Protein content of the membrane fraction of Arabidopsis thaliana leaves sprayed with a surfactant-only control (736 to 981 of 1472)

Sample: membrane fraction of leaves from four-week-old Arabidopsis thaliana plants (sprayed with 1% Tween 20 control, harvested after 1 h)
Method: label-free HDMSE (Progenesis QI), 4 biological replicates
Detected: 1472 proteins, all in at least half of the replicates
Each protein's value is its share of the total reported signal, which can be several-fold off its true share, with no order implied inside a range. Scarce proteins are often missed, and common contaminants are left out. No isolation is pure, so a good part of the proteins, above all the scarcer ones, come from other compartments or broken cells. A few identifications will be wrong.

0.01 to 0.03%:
ABCB12 (ABC transporter B family member 12)
ABCB19 (ABC transporter B family member 19)
ABCC1/ABCC2 (ABC transporter C family member 1)
ABCC14 (ABC transporter C family member 14)
ABCG22 (ABC transporter G family member 22)
ABCG35 (ABC transporter G family member 35)
ACA2 (Calcium-transporting ATPase 2, plasma membrane-type)
ACA8 (Calcium-transporting ATPase 8, plasma membrane-type)
ACT7 (Actin-7)
ACT8/ACT2/ACT5 (Actin-8)
ACX3/ACX3.2/At3g06690 (Acyl-coenzyme A oxidase 3, peroxisomal)
ADF3 (Actin-depolymerizing factor 3)
AGAL1 (Alpha-galactosidase 1)
AHA5 (ATPase 5, plasma membrane-type)
AIP1-2 (Actin-interacting protein 1-2)
ALAAT1 (Alanine aminotransferase 1, mitochondrial)
ALATS (Alanine--tRNA ligase)
ALDH11A3 (NADP-dependent glyceraldehyde-3-phosphate dehydrogenase)
APS2 (ATP sulfurylase 2)
APS3 (ATP-sulfurylase 3, chloroplastic)
APY5 (Probable apyrase 5)
ARI10 (Probable E3 ubiquitin-protein ligase ARI10)
At1g13930 (Nodulin-related protein 2)
AT1G15720.1
At1g16800 (P-loop containing nucleoside triphosphate hydrolases superfamily protein)
At1g20050 (Probable 3-beta-hydroxysteroid-Delta(8),Delta(7)-isomerase)
At1g20240 (SWI-SNF-related chromatin binding protein)
At1g27170 (Disease resistance protein)
At1g28020 (Putative pentatricopeptide repeat-containing protein At1g28020)
At1g51830 (non-specific serine/threonine protein kinase)
At1g62020 (Coatomer subunit alpha-1)
At1g67280 (Probable lactoylglutathione lyase, chloroplastic)
At1g70820 (phosphoglucomutase (alpha-D-glucose-1,6-bisphosphate-dependent))
At1g74360 (Probable LRR receptor-like serine/threonine-protein kinase At1g74360)
At1g75220 (Sugar transporter ERD6-like 6)
At1g75680 (Endoglucanase 10)
At1g78915 (At1g78915)
At1g79740 (F20B17.17)
At2g02550 (PIN domain-like family protein)
At2g20420 (Succinate--CoA ligase [ADP-forming] subunit beta, mitochondrial)
At2g21390 (Coatomer subunit alpha-2)
At2g27680 (At2g27680/F15K20.22)
At2g28970 (non-specific serine/threonine protein kinase)
At2g30930 (Expressed protein)
AT2G36170.1
AT2G37620.1
At2g40290 (Eukaryotic translation initiation factor 2 subunit alpha homolog)
At2g45590 (Receptor-like serine/threonine-protein kinase At2g45590)
At3g02880 (Probable inactive receptor kinase At3g02880)
At3g04960 (Trichohyalin, putative (DUF3444))
At3g08740 (Elongation factor P (EF-P) family protein)
At3g13690 (AT3G13690 protein)
At3g17020 (AT3g17020/K14A17_14)
At3g21215 (RRM domain-containing protein)
At3g23600 (Dienelactone hydrolase domain-containing protein)
At3g49470 (Nascent polypeptide-associated complex subunit alpha-like protein 2)
AT3G53990.1
At4g12590 (ER membrane protein complex subunit 3)
At4g14370 (Disease resistance protein)
At4g18030 (Probable methyltransferase PMT14)
At4g20190 (Uncharacterized protein AT4g20190)
At4g29240 (Cell wall hydroxyproline-rich glycoprotein)
At4g29480 ((thale cress) hypothetical protein)
At4g31340 (Uncharacterized protein At4g31340)
At4g36750 (Probable NAD(P)H dehydrogenase (quinone) FQR1-like 2)
At4g38030 (rhamnogalacturonan endolyase)
AT5G01250.1 (Alpha 1,4-glycosyltransferase family protein)
At5g03900 (Uncharacterized protein At5g03900, chloroplastic)
At5g06290 (2-Cys peroxiredoxin BAS1-like, chloroplastic)
AT5G06905.1
At5g07340 (Calnexin homolog 2)
At5g11420/DGR2 (BIIDXI-like protein At5g11420)
At5g13450 (ATP synthase subunit O, mitochondrial)
At5g14260 (Uncharacterized protein At5g14260)
At5g16590 (Probable inactive receptor kinase At5g16590)
At5g19420 (Regulator of chromosome condensation (RCC1) family with FYVE zinc finger domain-containing protein)
At5g19510 (Elongation factor 1-beta 2)
At5g23920 (DUF7733 domain-containing protein)
At5g39980 (Pentatricopeptide repeat-containing protein At5g39980, chloroplastic)
At5g41740 (Disease resistance like protein)
At5g49780 (non-specific serine/threonine protein kinase)
At5g58330 (Malate dehydrogenase [NADP], chloroplastic)
At5g61360 (Transmembrane protein)
At5g67050 (Alpha/beta-Hydrolases superfamily protein)
ATR2 (NADPH--cytochrome P450 reductase 2)
BAM5 (Beta-amylase 5)
BAS1 (2-Cys peroxiredoxin BAS1, chloroplastic)
BGLU15/BGLU12 (Beta-glucosidase 15)
BGLU44/BGLU6/BGLU43/… (Beta-glucosidase 44)
CALS9 (Callose synthase 9)
CARB (Carbamoyl phosphate synthase arginine-specific large chain, chloroplastic)
CBF5 (H/ACA ribonucleoprotein complex subunit 4)
CCT5 (T-complex protein 1 subunit epsilon)
CHC1 (Clathrin heavy chain 1)
CHLI1 (Magnesium-chelatase subunit ChlI-1, chloroplastic)
CLB (Calcium-dependent lipid-binding protein)
CLO/GFL (110 kDa U5 small nuclear ribonucleoprotein component CLO)
CLPD (Chaperone protein ClpD, chloroplastic)
CLPP5 (ATP-dependent Clp protease proteolytic subunit 5, chloroplastic)
COX2 (Cytochrome c oxidase subunit 2)
CPK21/CPK15/CPK23 (Calcium-dependent protein kinase 21)
CPK9 (Calcium-dependent protein kinase 9)
CRK10 (Cysteine-rich receptor-like protein kinase 10)
CRK34 (Cysteine-rich receptor-like protein kinase 34)
CRK4/CRK19/CRK20/… (Cysteine-rich receptor-like protein kinase 4)
CYP38 (Peptidyl-prolyl cis-trans isomerase CYP38, chloroplastic)
CYP71B28/CYP71B23/CYP71B13 (Cytochrome P450 71B28)
DHAR3 (Glutathione S-transferase DHAR3, chloroplastic)
DHQS (3-dehydroquinate synthase, chloroplastic)
ECA4/ECA1 (Calcium-transporting ATPase 4, endoplasmic reticulum-type)
EGY2 (Probable zinc metalloprotease EGY2, chloroplastic)
ENT1 (Equilibrative nucleotide transporter 1)
FAX1 (Protein FATTY ACID EXPORT 1, chloroplastic)
FDH (3-ketoacyl-CoA synthase 10)
FFC (Signal recognition particle subunit SRP54, chloroplastic)
FRS3 (Protein FAR1-RELATED SEQUENCE 3)
FTSH12 (ATP-dependent zinc metalloprotease FTSH 12, chloroplastic)
FTSH5 (ATP-dependent zinc metalloprotease FTSH 5, chloroplastic)
GAE1 (UDP-glucuronate 4-epimerase 1)
GAMMACA2/GAMMACA1 (Gamma carbonic anhydrase 2, mitochondrial)
GAPC2 (Glyceraldehyde-3-phosphate dehydrogenase GAPC2, cytosolic)
GLT1 (Glutamate synthase 1 [NADH], chloroplastic)
GLYR1 (Glyoxylate/succinic semialdehyde reductase 1)
GRF2 (14-3-3-like protein GF14 omega)
GRF6 (14-3-3-like protein G-BOX factor 14 lambda)
GSTF10 (Glutathione S-transferase F10)
GSTF8 (Glutathione S-transferase F8, chloroplastic)
HCF173 (Protein HIGH CHLOROPHYLL FLUORESCENCE PHENOTYPE 173, chloroplastic)
HISN4 (Imidazole glycerol phosphate synthase hisHF, chloroplastic)
HP30-1 (Chloroplastic import inner membrane translocase subunit HP30-1)
HSP70-9 (Heat shock 70 kDa protein 9, mitochondrial)
IMPA2 (Importin subunit alpha-2)
IPP2 (Isopentenyl-diphosphate Delta-isomerase II, chloroplastic)
KAS1 (3-oxoacyl-[acyl-carrier-protein] synthase I, chloroplastic)
KAT5 (3-ketoacyl-CoA thiolase 5, peroxisomal)
KOR (Endoglucanase 25)
KPNB1 (Importin subunit beta-1)
LACS9 (Long chain acyl-CoA synthetase 9, chloroplastic)
LECRK92 (L-type lectin-domain containing receptor kinase IX.2)
LHCA6 (Photosystem I chlorophyll a/b-binding protein 6, chloroplastic)
LHCB1.3 (Chlorophyll a-b binding protein 1, chloroplastic)
LTPG1 (Non-specific lipid transfer protein GPI-anchored 1)
LTPG6 (Non-specific lipid transfer protein GPI-anchored 6)
LYM2 (LysM domain-containing GPI-anchored protein 2)
MDAR1 (Monodehydroascorbate reductase 1, peroxisomal)
METK4 (S-adenosylmethionine synthase 4)
MS3 (5-methyltetrahydropteroyltriglutamate--homocysteine methyltransferase 3, chloroplastic)
MYB52 (Transcription factor MYB52)
NADP-ME2/NADP-ME3 (NADP-dependent malic enzyme 2)
NDPK3/NDK4 (Nucleoside diphosphate kinase III, chloroplastic/mitochondrial)
NPF2.10 (Protein NRT1/ PTR FAMILY 2.10)
NPF6.4 (Protein NRT1/ PTR FAMILY 6.4)
NPF8.1 (Protein NRT1/ PTR FAMILY 8.1)
NRP2 (NAP1-related protein 2)
NSF (Vesicle-fusing ATPase)
OEP24B (Outer envelope pore protein 24B, chloroplastic)
OEP80 (Outer envelope protein 80, chloroplastic)
OHP2 (Light-harvesting complex-like protein OHP2, chloroplastic)
OMT1 (Flavone 3'-O-methyltransferase 1)
OOP (Organellar oligopeptidase A, chloroplastic/mitochondrial)
OST1A (Dolichyl-diphosphooligosaccharide--protein glycosyltransferase subunit 1A)
P5CSA (Delta-1-pyrroline-5-carboxylate synthase A)
PAP3 (Probable plastid-lipid-associated protein 3, chloroplastic)
PAP6 (Plastid-lipid-associated protein 6, chloroplastic)
PAS2 (Very-long-chain (3R)-3-hydroxyacyl-CoA dehydratase PASTICCINO 2)
PAT24 (Protein S-acyltransferase 24)
PCMP-H14 (Putative pentatricopeptide repeat-containing protein At5g40405)
PDAT1 (Phospholipid:diacylglycerol acyltransferase 1)
PDIL1-4 (Protein disulfide isomerase-like 1-4)
PERK1 (Proline-rich receptor-like protein kinase PERK1)
PEX11C/PEX11E (Peroxisomal membrane protein 11C)
PEX11D (Peroxisomal membrane protein 11D)
PGD1 (6-phosphogluconate dehydrogenase, decarboxylating 1, chloroplastic)
PGD3 (6-phosphogluconate dehydrogenase, decarboxylating 3, chloroplastic)
PGM1 (2,3-bisphosphoglycerate-independent phosphoglycerate mutase 1)
PHT2-1 (Inorganic phosphate transporter 2-1, chloroplastic)
PIP2-6 (Probable aquaporin PIP2-6)
PL1 (Protein POLAR-like 1)
PLC1 (Phosphoinositide phospholipase C 1)
PMD2 (Peroxisomal and mitochondrial division factor 2)
PNSL2 (Photosynthetic NDH subunit of lumenal location 2, chloroplastic)
POP2 (Gamma-aminobutyrate transaminase POP2, mitochondrial)
PP2AA1 (Serine/threonine-protein phosphatase 2A 65 kDa regulatory subunit A alpha isoform)
PPC1 (Phosphoenolpyruvate carboxylase 1)
PSAE2 (Photosystem I reaction center subunit IV B, chloroplastic)
psbF (Cytochrome b559 subunit beta)
PTC52 (Protochlorophyllide-dependent translocon component 52, chloroplastic)
RABA2B (Ras-related protein RABA2b)
RABA2C/RABA1E/RABA2D (Ras-related protein RABA2c)
RABE1E (Ras-related protein RABE1e)
RABF2B/RABF2A (Ras-related protein RABF2b)
RACK1A/RACK1C (Small ribosomal subunit protein RACK1z)
RBG7 (Glycine-rich RNA-binding protein 7)
RE (Protein RETICULATA, chloroplastic)
REM16 (B3 domain-containing protein REM16)
RH37/RH52 (DEAD-box ATP-dependent RNA helicase 37)
RIDA (Reactive Intermediate Deaminase A, chloroplastic)
RPL11 (Large ribosomal subunit protein uL11c)
RPL12C (Large ribosomal subunit protein uL11x)
RPL13C (Large ribosomal subunit protein eL13y)
RPL18B (Large ribosomal subunit protein eL18y)
RPL22B (Large ribosomal subunit protein eL22z)
RPL22C (Large ribosomal subunit protein eL22y)
RPL26A/RPL26B (Large ribosomal subunit protein uL24z)
RPL30A/RPL30C (Large ribosomal subunit protein eL30z)
RPL9 (Large ribosomal subunit protein bL9c)
RPP0A (Large ribosomal subunit protein uL10z)
RPP2D (Large ribosomal subunit protein P2w)
RPS1 (Small ribosomal subunit protein bS1c)
RPS10B (Small ribosomal subunit protein eS10y)
RPS12A (Small ribosomal subunit protein eS12z)
RPS12C (Small ribosomal subunit protein eS12y)
RPS15AA/RPS15AD/RPS15AC (Small ribosomal subunit protein uS8z/uS8w)
RPS16B (Small ribosomal subunit protein uS9y)
RPS26B/RPS26A/RPS26C (Small ribosomal subunit protein eS26z)
RRS1 (Disease resistance protein RRS1)
RSZ22 (Serine/arginine-rich splicing factor RSZ22)
RTNLB1 (Reticulon-like protein B1)
RTNLB3 (Reticulon-like protein B3)
SAHH1 (Adenosylhomocysteinase 1)
SAR1B/SAR1A (Small COPII coat GTPase SAR1B)
SBE2.2 (1,4-alpha-glucan-branching enzyme 2-2, chloroplastic/amyloplastic)
SBP2 (Selenium-binding protein 2)
SDH1-1 (Succinate dehydrogenase [ubiquinone] flavoprotein subunit 1, mitochondrial)
SECA1 (Protein translocase subunit SECA1, chloroplastic)
SFR2 (Galactolipid galactosyltransferase SFR2, chloroplastic)
SH3P3 (SH3 domain-containing protein 3)
SRK2A/SRK2J/SRK2E (Serine/threonine-protein kinase SRK2A)
SRK2H (Serine/threonine-protein kinase SRK2H)
SSL9 (Protein STRICTOSIDINE SYNTHASE-LIKE 9)
STP1 (Sugar transport protein 1)
TGD2 (Protein TRIGALACTOSYLDIACYLGLYCEROL 2, chloroplastic)
TIC21 (Protein TIC 21, chloroplastic)
TIFY8 (Protein TIFY 8)
TKL-2 (Transketolase-2, chloroplastic)
TOM40-1 (Mitochondrial import receptor subunit TOM40-1)
TUBA1 (Tubulin alpha-1 chain)
TUBB6 (Tubulin beta-6 chain)
UGT78D1 (Flavonol-3-O-rhamnosyltransferase)
VEP1 (3-oxo-Delta(4,5)-steroid 5-beta-reductase)
VHA-d2/VHA-d1 (V-type proton ATPase subunit d2)
WRKY53 (Probable WRKY transcription factor 53)
XTH4/XTH5 (Xyloglucan endotransglucosylase/hydrolase protein 4)
Y3IP1 (Ycf3-interacting protein 1, chloroplastic)
YKT61 (VAMP-like protein YKT61)
YLMG1-1 (YlmG homolog protein 1-1, chloroplastic)